## Effect of fluoxetine on plasma metabolites of chronically stressed rats (positive ion mode)

Male Sprague-Dawley rats exposed to chronic unpredictable mild stress were given fluoxetine (10 mg/kg), a selective serotonin reuptake inhibitor antidepressant, or saline by stomach tube daily for 7 days. Plasma was analysed by targeted HILIC tandem mass spectrometry in positive ion mode.

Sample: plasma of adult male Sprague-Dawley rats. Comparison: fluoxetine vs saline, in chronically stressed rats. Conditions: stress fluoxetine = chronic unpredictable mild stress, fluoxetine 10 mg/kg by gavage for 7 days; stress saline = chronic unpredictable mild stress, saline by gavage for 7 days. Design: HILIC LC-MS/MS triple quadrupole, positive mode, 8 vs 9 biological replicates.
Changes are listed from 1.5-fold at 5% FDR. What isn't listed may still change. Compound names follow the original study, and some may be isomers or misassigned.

Of 118 compounds tested, none was higher and 1 lower in “stress fluoxetine” than in “stress saline”.

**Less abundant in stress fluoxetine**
name	fold	replicates_agreeing
Serotonin	3.8x	8/8

Serotonin falls markedly. Most circulating serotonin is taken up and stored by platelets through the serotonin transporter, which fluoxetine blocks, so lower blood serotonin is an expected effect of the drug rather than a sign of reduced brain serotonin.